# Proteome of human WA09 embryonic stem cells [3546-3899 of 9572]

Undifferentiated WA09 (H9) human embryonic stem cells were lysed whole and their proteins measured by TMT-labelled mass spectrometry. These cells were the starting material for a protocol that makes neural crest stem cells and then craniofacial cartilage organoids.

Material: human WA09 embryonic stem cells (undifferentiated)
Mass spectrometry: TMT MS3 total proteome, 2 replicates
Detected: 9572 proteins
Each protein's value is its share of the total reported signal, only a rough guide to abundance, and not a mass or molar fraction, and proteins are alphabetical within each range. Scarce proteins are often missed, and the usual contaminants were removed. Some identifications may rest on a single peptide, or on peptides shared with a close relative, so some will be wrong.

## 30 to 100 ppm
gene_name	protein_name
ABHD10	Palmitoyl-protein thioesterase ABHD10, mitochondrial
ACACB	Acetyl-CoA carboxylase 2
ACBD5	Acyl-CoA-binding domain-containing protein 5
ACOT9	Acyl-coenzyme A thioesterase 9, mitochondrial
ACSF2	Medium-chain acyl-CoA ligase ACSF2, mitochondrial
ADO	2-aminoethanethiol dioxygenase
ADSS1	Adenylosuccinate synthetase isozyme 1
AGO1	Protein argonaute-1
ALKBH5	RNA demethylase ALKBH5
ANXA7	Annexin A7
AP1M2	AP-1 complex subunit mu-2
APBB1	Amyloid beta precursor protein binding family B member 1
APPL2	DCC-interacting protein 13-beta
ARHGEF10	Rho guanine nucleotide exchange factor 10
ARL14EP	ARL14 effector protein
ARL2BP	ADP-ribosylation factor-like protein 2-binding protein
ARL4C	ADP-ribosylation factor-like protein 4C
ARL6IP4	ADP-ribosylation factor-like protein 6-interacting protein 4
ARMC1	Armadillo repeat-containing protein 1
ARMC10	Armadillo repeat-containing protein 10
ARMC9	LisH domain-containing protein ARMC9
ASPM	Abnormal spindle-like microcephaly-associated protein
ATAT1	Alpha-tubulin N-acetyltransferase 1
ATG7	Ubiquitin-like modifier-activating enzyme ATG7
ATP5MG	ATP synthase F(0) complex subunit g, mitochondrial
ATP6AP2	Renin receptor
ATPAF1	ATP synthase mitochondrial F1 complex assembly factor 1
ATXN3	Ataxin-3
ATXN7L3	Ataxin-7-like protein 3
AUP1	Lipid droplet-regulating VLDL assembly factor AUP1
BAG3	BAG family molecular chaperone regulator 3
BCAR1	Breast cancer anti-estrogen resistance protein 1
BCL10	B-cell lymphoma/leukemia 10
BICD2	Protein bicaudal D homolog 2
BIRC5	Baculoviral IAP repeat-containing protein 5
BLVRA	Biliverdin reductase A
BPNT2	Golgi-resident adenosine 3',5'-bisphosphate 3'-phosphatase
BRD8	Bromodomain-containing protein 8
BTBD2	BTB/POZ domain-containing protein 2
C19orf25	UPF0449 protein C19orf25
C19orf47	Uncharacterized protein C19orf47
C2CD5	C2 domain-containing protein 5
C8orf33	UPF0488 protein C8orf33
CAAP1	Caspase activity and apoptosis inhibitor 1
CACNA2D2	Voltage-dependent calcium channel subunit alpha-2/delta-2
CAMSAP3	Calmodulin-regulated spectrin-associated protein 3
CAND2	Cullin-associated NEDD8-dissociated protein 2
CAPNS1	Calpain small subunit 1
CARS2	Probable cysteine--tRNA ligase, mitochondrial
CASZ1	Zinc finger protein castor homolog 1
CCDC43	Coiled-coil domain-containing protein 43
CDCA5	Sororin
CDH1	Cadherin-1
CEP85	Centrosomal protein of 85 kDa
CEP97	Centrosomal protein of 97 kDa
CHCHD4	Mitochondrial intermembrane space import and assembly protein 40
CLPP	ATP-dependent Clp protease proteolytic subunit, mitochondrial
CLPTM1	Putative lipid scramblase CLPTM1
COG1	Conserved oligomeric Golgi complex subunit 1
COG3	Conserved oligomeric Golgi complex subunit 3
COG6	Conserved oligomeric Golgi complex subunit 6
COG7	Conserved oligomeric Golgi complex subunit 7
COQ5	2-methoxy-6-polyprenyl-1,4-benzoquinol methylase, mitochondrial
CRACD	Capping protein-inhibiting regulator of actin dynamics
CRB2	Protein crumbs homolog 2
CRLF3	Cytokine receptor-like factor 3
CSTF2	Cleavage stimulation factor subunit 2
CTDSPL2	CTD small phosphatase-like protein 2
CUTA	Protein CutA
CYP20A1	Cytochrome P450 20A1
DACH1	Dachshund homolog 1
DAPK1	Death-associated protein kinase 1
DCK	Deoxycytidine kinase
DCP1A	mRNA-decapping enzyme 1A
DCP1B	mRNA-decapping enzyme 1B
DCTN5	Dynactin subunit 5
DDX31	ATP-dependent DNA helicase DDX31
DDX51	ATP-dependent RNA helicase DDX51
DECR1	2,4-dienoyl-CoA reductase [(3E)-enoyl-CoA-producing], mitochondrial
DHX33	ATP-dependent RNA helicase DHX33
DNAJB12	DnaJ homolog subfamily B member 12
DOCK11	Dedicator of cytokinesis protein 11
DPCD	Protein DPCD
DPM1	Dolichol-phosphate mannosyltransferase subunit 1
DTL	Denticleless protein homolog
DUT	Deoxyuridine 5'-triphosphate nucleotidohydrolase, mitochondrial
EARS2	Nondiscriminating glutamyl-tRNA synthetase EARS2, mitochondrial
ECE1	Endothelin-converting enzyme 1
EED	Polycomb protein EED
EEF2K	Eukaryotic elongation factor 2 kinase
EIF1AX	Eukaryotic translation initiation factor 1A, X-chromosomal
ELMO1	Engulfment and cell motility protein 1
ELMO2	Engulfment and cell motility protein 2
EMSY	BRCA2-interacting transcriptional repressor EMSY
EPB41L1	Band 4.1-like protein 1
ERGIC1	Endoplasmic reticulum-Golgi intermediate compartment protein 1
ERLEC1	Endoplasmic reticulum lectin 1
ETHE1	Persulfide dioxygenase ETHE1, mitochondrial
FADS1	Acyl-CoA (8-3)-desaturase
FAH	Fumarylacetoacetase
FAM76A	Protein FAM76A
FAM91A1	Protein FAM91A1
FNBP4	Formin-binding protein 4
FNTA	Protein farnesyltransferase/geranylgeranyltransferase type-1 subunit alpha
FOXK1	Forkhead box protein K1
FOXRED1	FAD-dependent oxidoreductase domain-containing protein 1
FRAS1	Extracellular matrix organizing protein FRAS1
GBA1	Lysosomal acid glucosylceramidase
GBE1	1,4-alpha-glucan-branching enzyme
GCA	Grancalcin
GCSH	Glycine cleavage system H protein, mitochondrial
GGCX	Vitamin K-dependent gamma-carboxylase
GINS3	DNA replication complex GINS protein PSF3
GK	Glycerol kinase
GLS	Glutaminase kidney isoform, mitochondrial
GMNN	Geminin
GMPR2	GMP reductase 2
GNA12	Guanine nucleotide-binding protein subunit alpha-12
GNE	Bifunctional UDP-N-acetylglucosamine 2-epimerase/N-acetylmannosamine kinase
GNL3L	Guanine nucleotide-binding protein-like 3-like protein
GOLM2	Protein GOLM2
GOPC	Golgi-associated PDZ and coiled-coil motif-containing protein
GPALPP1	GPALPP motifs-containing protein 1
GPRASP2	G-protein coupled receptor-associated sorting protein 2
GREB1	Protein GREB1
GTF3C6	General transcription factor 3C polypeptide 6
H1-1	Histone H1.1
H3-3A	Histone H3.3
HABP4	Intracellular hyaluronan-binding protein 4
HAUS2	HAUS augmin-like complex subunit 2
HEATR6	HEAT repeat-containing protein 6
HECTD4	Probable E3 ubiquitin-protein ligase HECTD4
HIBADH	3-hydroxyisobutyrate dehydrogenase, mitochondrial
HIKESHI	Protein Hikeshi
HLA-C	HLA class I histocompatibility antigen, C alpha chain
HMGN4	High mobility group nucleosome-binding domain-containing protein 4
HPCAL4	Hippocalcin-like protein 4
HPRT1	Hypoxanthine-guanine phosphoribosyltransferase
HSPA2	Heat shock-related 70 kDa protein 2
HSPG2	Basement membrane-specific heparan sulfate proteoglycan core protein
IDH3A	Isocitrate dehydrogenase [NAD] subunit alpha, mitochondrial
IFT172	Intraflagellar transport protein 172 homolog
IFT81	Intraflagellar transport protein 81 homolog
IGSF8	Immunoglobulin superfamily member 8
IMP3	U3 small nucleolar ribonucleoprotein protein IMP3
INTS2	Integrator complex subunit 2
INTS7	Integrator complex subunit 7
ITPK1	Inositol-tetrakisphosphate 1-kinase
ITPR1	Inositol 1,4,5-trisphosphate-gated calcium channel ITPR1
KDM2B	Lysine-specific demethylase 2B
KDM5B	Lysine-specific demethylase 5B
KIF22	Kinesin-like protein KIF22
KIFC1	Kinesin-like protein KIFC1
LACTB	Serine beta-lactamase-like protein LACTB, mitochondrial
LAMB2	Laminin subunit beta-2
LAMTOR1	Ragulator complex protein LAMTOR1
LDB1	LIM domain-binding protein 1
LIMS1	LIM and senescent cell antigen-like-containing domain protein 1
LRCH3	DISP complex protein LRCH3
LRRC41	Leucine-rich repeat-containing protein 41
LRSAM1	E3 ubiquitin-protein ligase LRSAM1
MAD2L2	Mitotic spindle assembly checkpoint protein MAD2B
MAVS	Mitochondrial antiviral-signaling protein
MCCC1	Methylcrotonoyl-CoA carboxylase subunit alpha, mitochondrial
MCRS1	Microspherule protein 1
MED24	Mediator of RNA polymerase II transcription subunit 24
MED29	Mediator of RNA polymerase II transcription subunit 29
METTL3	N(6)-adenosine-methyltransferase catalytic subunit METTL3
MIB1	E3 ubiquitin-protein ligase MIB1
MMGT1	ER membrane protein complex subunit 5
MRPL41	Large ribosomal subunit protein mL41
MSRB2	Methionine-R-sulfoxide reductase B2, mitochondrial
MTCL2	Microtubule cross-linking factor 2
MYLK	Myosin light chain kinase, smooth muscle
MYO1D	Unconventional myosin-Id
NCOA2	Nuclear receptor coactivator 2
NCOA6	Nuclear receptor coactivator 6
NDRG3	Protein NDRG3
NDUFA10	NADH dehydrogenase [ubiquinone] 1 alpha subcomplex subunit 10, mitochondrial
NDUFA2	NADH dehydrogenase [ubiquinone] 1 alpha subcomplex subunit 2
NDUFA9	NADH dehydrogenase [ubiquinone] 1 alpha subcomplex subunit 9, mitochondrial
NDUFS5	NADH dehydrogenase [ubiquinone] iron-sulfur protein 5
NEK3	Serine/threonine-protein kinase Nek3
NEK7	Serine/threonine-protein kinase Nek7
NENF	Neudesin
NFU1	NFU1 iron-sulfur cluster scaffold homolog, mitochondrial
NKTR	NK-tumor recognition protein
NRBP1	Nuclear receptor-binding protein
NSUN5	28S rRNA (cytosine-C(5))-methyltransferase
NT5C2	Cytosolic purine 5'-nucleotidase
NUBP1	Cytosolic Fe-S cluster assembly factor NUBP1
NUDT16	U8 snoRNA-decapping enzyme
NYNRIN	Protein NYNRIN
ODF2	Outer dense fiber protein 2
OLFML2B	Olfactomedin-like protein 2B
OSGEPL1	tRNA N6-adenosine threonylcarbamoyltransferase, mitochondrial
OTUD6B	Deubiquitinase OTUD6B
PANK4	4'-phosphopantetheine phosphatase
PARD6G	Partitioning defective 6 homolog gamma
PARP2	Poly [ADP-ribose] polymerase 2
PATZ1	POZ-, AT hook-, and zinc finger-containing protein 1
PBX3	Pre-B-cell leukemia transcription factor 3
PDZD11	PDZ domain-containing protein 11
PEX1	Peroxisomal ATPase PEX1
PI4K2A	Phosphatidylinositol 4-kinase type 2-alpha
PI4KA	Phosphatidylinositol 4-kinase alpha
PI4KB	Phosphatidylinositol 4-kinase beta
PLOD3	Multifunctional procollagen lysine hydroxylase and glycosyltransferase LH3
PLS1	Plastin-1
PMVK	Phosphomevalonate kinase
POLR1C	DNA-directed RNA polymerases I and III subunit RPAC1
POLR1D	DNA-directed RNA polymerases I and III subunit RPAC2
POM121	Nuclear envelope pore membrane protein POM 121
POP4	Ribonuclease P protein subunit p29
PPP1R9A	Neurabin-1
PPP3R1	Calcineurin subunit B type 1
PRC1	Protein regulator of cytokinesis 1
PRKACB	cAMP-dependent protein kinase catalytic subunit beta
PSMD9	26S proteasome non-ATPase regulatory subunit 9
QRSL1	Glutamyl-tRNA(Gln) amidotransferase subunit A, mitochondrial
RAB22A	Ras-related protein Rab-22A
RAB28	Ras-related protein Rab-28
RABGEF1	Rab5 GDP/GTP exchange factor
RABGGTB	Geranylgeranyl transferase type-2 subunit beta
RAD18	E3 ubiquitin-protein ligase RAD18
RAD51AP1	RAD51-associated protein 1
RAF1	RAF proto-oncogene serine/threonine-protein kinase
RALB	Ras-related protein Ral-B
RALBP1	RalA-binding protein 1
RALGPS2	Ras-specific guanine nucleotide-releasing factor RalGPS2
RASSF2	Ras association domain-containing protein 2
RBMX2	RNA-binding motif protein, X-linked 2
RCOR1	REST corepressor 1
REXO2	Oligoribonuclease, mitochondrial
RHOT1	Mitochondrial Rho GTPase 1
RIMOC1	RAB7A-interacting MON1-CCZ1 complex subunit 1
RNF181	E3 ubiquitin-protein ligase RNF181
RNF2	E3 ubiquitin-protein ligase RING2
RPA2	Replication protein A 32 kDa subunit
RPA3	Replication protein A 14 kDa subunit
RPLP1	Large ribosomal subunit protein P1
RPS6KA3	Ribosomal protein S6 kinase alpha-3
RPTOR	Regulatory-associated protein of mTOR
RPUSD4	Pseudouridylate synthase RPUSD4, mitochondrial
RREB1	Ras-responsive element-binding protein 1
RRP36	Ribosomal RNA processing protein 36 homolog
RSRC1	Serine/Arginine-related protein 53
RYBP	RING1 and YY1-binding protein
SCAF1	Splicing factor, arginine/serine-rich 19
SCFD2	Sec1 family domain-containing protein 2
SEC24D	Protein transport protein Sec24D
SEC61B	Protein transport protein Sec61 subunit beta
SF3B4	Splicing factor 3B subunit 4
SFXN2	Sideroflexin-2
SH3PXD2A	SH3 and PX domain-containing protein 2A
SIN3B	Paired amphipathic helix protein Sin3b
SIX5	Homeobox protein SIX5
SKA3	Spindle and kinetochore-associated protein 3
SLC22A12	Solute carrier family 22 member 12
SLC25A10	Mitochondrial dicarboxylate carrier
SLC25A24	Mitochondrial adenyl nucleotide antiporter SLC25A24
SLC25A31	ADP/ATP translocase 4
SLC30A9	Proton-coupled zinc antiporter SLC30A9, mitochondrial
SLFN5	Schlafen family member 5
SLMAP	Sarcolemmal membrane-associated protein
SLX9	Ribosome biogenesis protein SLX9 homolog
SMAD2	Mothers against decapentaplegic homolog 2
SMG8	Nonsense-mediated mRNA decay factor SMG8
SNAP23	Synaptosomal-associated protein 23
SNIP1	Smad nuclear-interacting protein 1
SNX15	Sorting nexin-15
SNX27	Sorting nexin-27
SOD2	Superoxide dismutase [Mn], mitochondrial
SORBS3	Vinexin
SPARC	SPARC
SPECC1	Cytospin-B
SPG7	Mitochondrial inner membrane m-AAA protease component paraplegin
SPTBN4	Spectrin beta chain, non-erythrocytic 4
SPTLC2	Serine palmitoyltransferase 2
SPTY2D1	Protein SPT2 homolog
SRA1	Steroid receptor RNA activator 1
SRSF8	Serine/arginine-rich splicing factor 8
SSR3	Translocon-associated protein subunit gamma
SSR4	Translocon-associated protein subunit delta
STAG1	Cohesin subunit SA-1
STAT5A	Signal transducer and activator of transcription 5A
STOML2	Stomatin-like protein 2, mitochondrial
STX17	Syntaxin-17
STX7	Syntaxin-7
SYT1	Synaptotagmin-1
TAF10	Transcription initiation factor TFIID subunit 10
TAF5	Transcription initiation factor TFIID subunit 5
TAGLN2	Transgelin-2
TARS3	Threonine--tRNA ligase 2, cytoplasmic
TASOR2	Protein TASOR 2
TBC1D10B	TBC1 domain family member 10B
TBC1D5	TBC1 domain family member 5
TBC1D9B	TBC1 domain family member 9B
TCAF1	TRPM8 channel-associated factor 1
TCEAL3	Transcription elongation factor A protein-like 3
TCEAL5	Transcription elongation factor A protein-like 5
TDRD3	Tudor domain-containing protein 3
TDRD6	Tudor domain-containing protein 6
TFB1M	Dimethyladenosine transferase 1, mitochondrial
TFE3	Transcription factor E3
THG1L	Probable tRNA(His) guanylyltransferase
TIA1	Cytotoxic granule associated RNA binding protein TIA1
TIMM13	Mitochondrial import inner membrane translocase subunit Tim13
TIMMDC1	Complex I assembly factor TIMMDC1, mitochondrial
TIPIN	TIMELESS-interacting protein
TLK2	Serine/threonine-protein kinase tousled-like 2
TMED1	Transmembrane emp24 domain-containing protein 1
TMEM165	Putative divalent cation/proton antiporter TMEM165
TMEM70	Transmembrane protein 70, mitochondrial
TMX1	Thioredoxin-related transmembrane protein 1
TOP3B	DNA topoisomerase 3-beta-1
TOR1AIP1	Torsin-1A-interacting protein 1
TP53RK	EKC/KEOPS complex subunit TP53RK
TPP1	Tripeptidyl-peptidase 1
TPRKB	EKC/KEOPS complex subunit TPRKB
TRIM4	E3 ubiquitin-protein ligase TRIM4
TSC22D1	TSC22 domain family protein 1
TSR2	Pre-rRNA-processing protein TSR2 homolog
TTI1	TELO2-interacting protein 1 homolog
TWF2	Twinfilin-2
UBE2E3	Ubiquitin-conjugating enzyme E2 E3
UBE2J1	Ubiquitin-conjugating enzyme E2 J1
UBL4A	Ubiquitin-like protein 4A
UBR2	E3 ubiquitin-protein ligase UBR2
UBR3	E3 ubiquitin-protein ligase UBR3
UCHL3	Ubiquitin carboxyl-terminal hydrolase isozyme L3
UFSP2	Ufm1-specific protease 2
UNK	RING finger protein unkempt homolog
USP19	Ubiquitin carboxyl-terminal hydrolase 19
USP34	Ubiquitin carboxyl-terminal hydrolase 34
USP4	Ubiquitin carboxyl-terminal hydrolase 4
VPS11	Vacuolar protein sorting-associated protein 11 homolog
VPS53	Vacuolar protein sorting-associated protein 53 homolog
VPS8	Vacuolar protein sorting-associated protein 8 homolog
VTI1B	Vesicle transport through interaction with t-SNAREs homolog 1B
WBP2	WW domain-binding protein 2
WDR26	WD repeat-containing protein 26
WDR37	WD repeat-containing protein 37
WDR4	tRNA (guanine-N(7)-)-methyltransferase non-catalytic subunit WDR4
WDR5	WD repeat-containing protein 5
WIPI2	WD repeat domain phosphoinositide-interacting protein 2
XPNPEP3	Xaa-Pro aminopeptidase 3
XRCC4	DNA repair protein XRCC4
YIPF1	Protein YIPF1
ZBED1	E3 SUMO-protein ligase ZBED1
ZMYND11	Zinc finger MYND domain-containing protein 11
ZNF143	Zinc finger protein 143
ZNF428	Zinc finger protein 428
ZZEF1	Zinc finger ZZ-type and EF-hand domain-containing protein 1